Schizosaccharomyces pombe SPAPB1A10.13 (Uncharacterized protein PB1A10.13) [Q9HDX7]

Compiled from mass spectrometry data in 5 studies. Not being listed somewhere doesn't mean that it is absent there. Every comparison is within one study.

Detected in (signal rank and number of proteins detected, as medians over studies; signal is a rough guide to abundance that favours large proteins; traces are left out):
- cultured cells: rank 1700 of 3000 (2 studies, 1400 to 2000)

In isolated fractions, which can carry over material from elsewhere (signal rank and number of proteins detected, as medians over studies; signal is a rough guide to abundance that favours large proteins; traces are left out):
- cultured cells, culture medium: rank 360 of 2800 (1 study)

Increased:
- thiamine (3 h, slp1 repression) vs no thiamine (3 h), in fission yeast p41-nmt1:slp1 cells grown in EMM: 1.5-fold (n=4)
- phosphate-free medium for 4 h vs before starvation, in Schizosaccharomyces pombe whole-cell lysates: 1.3-fold
- phosphate-free medium for 8 h vs before starvation, in Schizosaccharomyces pombe whole-cell lysates: 1.5-fold
- phosphate-free medium for 12 h vs before starvation, in Schizosaccharomyces pombe whole-cell lysates: 1.5-fold
- phosphate-free medium for 24 h vs before starvation, in Schizosaccharomyces pombe whole-cell lysates: 1.4-fold

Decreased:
- thiamine (6 h, slp1 repression) vs 0 h, in fission yeast p41-nmt1:slp1 cells grown in EMM: 1.6-fold (n=4)